Title: Proteins enriched by HA-tagged ribosome pull-down from sham-operated mouse hearts

RiboTag mice carry an HA-tagged ribosomal protein, so ribosomes can be pulled down from heart tissue with anti-HA antibodies (translating ribosome affinity purification, TRAP). These hearts come from mice given a sham operation, the control for aortic constriction surgery. Proteins recovered in the HA pull-down are compared with a matched control processed without the HA pull-down, which separates ribosome-associated proteins from background binding.

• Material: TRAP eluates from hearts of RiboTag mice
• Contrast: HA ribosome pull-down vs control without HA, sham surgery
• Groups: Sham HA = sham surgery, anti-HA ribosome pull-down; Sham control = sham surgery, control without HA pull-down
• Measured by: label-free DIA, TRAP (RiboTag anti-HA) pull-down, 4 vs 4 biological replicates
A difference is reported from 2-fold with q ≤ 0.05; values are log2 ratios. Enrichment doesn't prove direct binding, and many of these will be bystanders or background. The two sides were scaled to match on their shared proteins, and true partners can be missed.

Of 1597 proteins compared, 114 were enriched.

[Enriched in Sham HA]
Cytoplasmic 60S subunit biogenesis factor ZNF622 (Znf622) [Q91VY9]: +6.5; Large ribosomal subunit protein eL20 (Rpl18a) [P62717]: +6.4; Large ribosomal subunit protein uL16 (Rpl10) [Q6ZWV3]: +6.4; Large ribosomal subunit protein eL19 (Rpl19) [P84099]: +6.0; Large ribosomal subunit protein uL23 (Rpl23a) [P62751]: +5.9; Large ribosomal subunit protein eL32 (Rpl32) [P62911]: +5.9; Large ribosomal subunit protein eL24 (Rpl24) [Q8BP67]: +5.9; Large ribosomal subunit protein eL22 (Rpl22) [P67984]: +5.8; Eukaryotic translation initiation factor 6 (Eif6) [O55135]: +5.8; Small ribosomal subunit protein eS24 (Rps24) [P62849]: +5.8; Large ribosomal subunit protein eL36 (Rpl36) [P47964]: +5.8; Large ribosomal subunit protein uL6 (Rpl9) [P51410]: +5.7; Large ribosomal subunit protein uL18 (Rpl5) [P47962]: +5.7; Large ribosomal subunit protein uL13 (Rpl13a) [P19253]: +5.6; Large ribosomal subunit protein eL28 (Rpl28) [P41105]: +5.6; Large ribosomal subunit protein uL4 (Rpl4) [Q9D8E6]: +5.6; Large ribosomal subunit protein eL13 (Rpl13) [P47963]: +5.6; Large ribosomal subunit protein uL15 (Rpl27a) [P14115]: +5.6; Large ribosomal subunit protein eL8 (Rpl7a) [P12970]: +5.5; Large ribosomal subunit protein uL2 (Rpl8) [P62918]: +5.5; Large ribosomal subunit protein eL38 (Rpl38) [Q9JJI8]: +5.5; Large ribosomal subunit protein eL6 (Rpl6) [P47911]: +5.5; Ubiquitin-like FUBI-ribosomal protein eS30 fusion protein (Fau) [P62862]: +5.5; Large ribosomal subunit protein uL22 (Rpl17) [Q9CPR4]: +5.4; Small ribosomal subunit protein uS4 (Rps9) [Q6ZWN5]: +5.4; Large ribosomal subunit protein eL30 (Rpl30) [P62889]: +5.4; Large ribosomal subunit protein eL42 (Rpl36a) [P83882]: +5.4; Small ribosomal subunit protein eS21 (Rps21) [Q9CQR2]: +5.4; Large ribosomal subunit protein uL30 (Rpl7) [P14148]: +5.4.
Large ribosomal subunit protein eL27 (Rpl27) [P61358]: +5.4; Large ribosomal subunit protein eL15 (Rpl15) [Q9CZM2]: +5.4; Small ribosomal subunit protein uS15 (Rps13) [P62301]: +5.3; Small ribosomal subunit protein eS19 (Rps19) [Q9CZX8]: +5.3; Large ribosomal subunit protein eL18 (Rpl18) [P35980]: +5.3; Small ribosomal subunit protein uS9 (Rps16) [P14131]: +5.3; Small ribosomal subunit protein eS28 (Rps28) [P62858]: +5.2; Small ribosomal subunit protein uS11 (Rps14) [P62264]: +5.2; Small ribosomal subunit protein eS6 (Rps6) [P62754]: +5.2; Small ribosomal subunit protein eS1 (Rps3a) [P97351]: +5.2; Large ribosomal subunit protein uL11 (Rpl12) [P35979]: +5.1; Large ribosomal subunit protein uL3-like (Rpl3l) [E9PWZ3]: +5.1; Small ribosomal subunit protein uS10 (Rps20) [P60867]: +5.1; Small ribosomal subunit protein uS13 (Rps18) [P62270]: +5.1; Small ribosomal subunit protein uS7 (Rps5) [P97461]: +5.1; Small ribosomal subunit protein eS10 (Rps10) [P63325]: +5.1; Small ribosomal subunit protein eS7 (Rps7) [P62082]: +5.0; Large ribosomal subunit protein eL31 (Rpl31) [P62900]: +5.0; Large ribosomal subunit protein eL14 (Rpl14) [Q9CR57]: +5.0; GTP-binding protein 4 (Gtpbp4) [Q99ME9]: +5.0; Small ribosomal subunit protein eS12 (Rps12) [P63323]: +5.0; Small ribosomal subunit protein eS17 (Rps17) [P63276]: +4.9; Small ribosomal subunit protein uS5 (Rps2) [P25444]: +4.9; Small ribosomal subunit protein RACK1 (Rack1) [P68040]: +4.9; Small ribosomal subunit protein uS17 (Rps11) [P62281]: +4.9; Small ribosomal subunit protein eS8 (Rps8) [P62242]: +4.9; Large ribosomal subunit protein uL1 (Rpl10a) [P53026]: +4.8; Small ribosomal subunit protein uS3 (Rps3) [P62908]: +4.8; Small ribosomal subunit protein uS2 (Rpsa) [P14206]: +4.8.
Small ribosomal subunit protein eS4 (Rps4x) [P62702]: +4.8; Large ribosomal subunit protein uL10 (Rplp0) [P14869]: +4.4; Large ribosomal subunit protein uL3 (Rpl3) [P27659]: +4.4; Small ribosomal subunit protein uS8 (Rps15a) [P62245]: +4.3; Large ribosomal subunit protein uL24 (Rpl26) [P61255]: +3.7; Small ribosomal subunit protein eS25 (Rps25) [P62852]: +3.4; Large ribosomal subunit protein P2 (Rplp2) [P99027]: +3.2; Large ribosomal subunit protein bL21m (Mrpl21) [Q9D1N9]: +3.1; Large ribosomal subunit protein uL14 (Rpl23) [P62830]: +2.8; SERPINE1 mRNA-binding protein 1 (Serbp1) [Q9CY58]: +2.2; Protein transport protein Sec61 subunit beta (Sec61b) [Q9CQS8]: +2.0; Regulator of nonsense transcripts 1 (Upf1) [Q9EPU0]: +2.0; Nuclear distribution protein nudE-like 1 (Ndel1) [Q9ERR1]: +1.9; Mitochondrial inner membrane m-AAA protease component AFG3L1 (Afg3l1) [Q920A7]: +1.7; AP-2 complex subunit mu (Ap2m1) [P84091]: +1.6; La-related protein 1 (Larp1) [Q6ZQ58]: +1.6; EH domain-binding protein 1-like protein 1 (Ehbp1l1) [Q99MS7]: +1.5; Signal recognition particle 14 kDa protein (Srp14) [P16254]: +1.5; Eukaryotic peptide chain release factor subunit 1 (Etf1) [Q8BWY3]: +1.5; Large ribosomal subunit protein uL24m (Mrpl24) [Q9CQ06]: +1.4; ATPase family AAA domain-containing protein 3A (Atad3a) [Q925I1]: +1.4; 2-methoxy-6-polyprenyl-1,4-benzoquinol methylase, mitochondrial (Coq5) [Q9CXI0]: +1.4; Double-stranded RNA-binding protein Staufen homolog 1 (Stau1) [Q9Z108]: +1.4; 5'-AMP-activated protein kinase catalytic subunit alpha-2 (Prkaa2) [Q8BRK8]: +1.4; D-beta-hydroxybutyrate dehydrogenase, mitochondrial (Bdh1) [Q80XN0]: +1.3; Mitochondrial 2-oxoglutarate/malate carrier protein (Slc25a11) [Q9CR62]: +1.3; Protein argonaute-2 (Ago2) [Q8CJG0]: +1.3; Acyl-CoA dehydrogenase family member 11 (Acad11) [Q80XL6]: +1.3; 28 kDa heat- and acid-stable phosphoprotein (Pdap1) [Q3UHX2]: +1.3.
Polyadenylate-binding protein 1 (Pabpc1) [P29341]: +1.3; ADP/ATP translocase 2 (Slc25a5) [P51881]: +1.2; Translation initiation factor IF-2, mitochondrial (Mtif2) [Q91YJ5]: +1.2; MICOS complex subunit Mic19 (Chchd3) [Q9CRB9]: +1.2; Heat shock protein beta-2 (Hspb2) [Q99PR8]: +1.2; Ubiquinol-cytochrome-c reductase complex assembly factor 3 (Uqcc3) [Q8K2T4]: +1.2; AarF domain-containing protein kinase 1 (Adck1) [Q9D0L4]: +1.1; Carnitine O-palmitoyltransferase 1, muscle isoform (Cpt1b) [Q924X2]: +1.1; Sorting and assembly machinery component 50 homolog (Samm50) [Q8BGH2]: +1.1; Trans-2,3-enoyl-CoA reductase-like (Tecrl) [Q8BFZ1]: +1.1; MICOS complex subunit Mic60 (Immt) [Q8CAQ8]: +1.1; NLR family member X1 (Nlrx1) [Q3TL44]: +1.1; Electrogenic aspartate/glutamate antiporter SLC25A12, mitochondrial (Slc25a12) [Q8BH59]: +1.1; MAP7 domain-containing protein 1 (Map7d1) [A2AJI0]: +1.1; Large ribosomal subunit protein bL28m (Mrpl28) [Q9D1B9]: +1.1; BAG family molecular chaperone regulator 2 (Bag2) [Q91YN9]: +1.1; Protein transport protein Sec61 subunit alpha isoform 2 (Sec61a2) [Q9JLR1]: +1.1; Electrogenic aspartate/glutamate antiporter SLC25A13, mitochondrial (Slc25a13) [Q9QXX4]: +1.1; Sulfide:quinone oxidoreductase, mitochondrial (Sqor) [Q9R112]: +1.0; Ribosome-binding protein 1 (Rrbp1) [Q99PL5]: +1.0; NADP-dependent malic enzyme (Me1) [P06801]: +1.0.

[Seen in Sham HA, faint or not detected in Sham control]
Dual specificity protein phosphatase 12 (Dusp12) [Q9D0T2]: 4/4 replicates; mRNA turnover protein 4 homolog (Mrto4) [Q9D0I8]: 4/4 replicates; Large ribosomal subunit protein eL21 (Rpl21) [O09167]: 4/4 replicates; Interferon-related developmental regulator 2 (Ifrd2) [Q9D8U0]: 4/4 replicates; Interferon-related developmental regulator 1 (Ifrd1) [P19182]: 4/4 replicates; 60S ribosomal export protein NMD3 (Nmd3) [Q99L48]: 4/4 replicates.

Most of the strongly enriched proteins are core cytoplasmic ribosomal proteins, mostly of the large subunit. They are joined by 60S biogenesis and export factors such as ZNF622, EIF6, NMD3 and MRTO4, indicating that some pre-60S particles are captured along with mature ribosomes. The cardiac-enriched paralog RPL3L is among the enriched large-subunit proteins.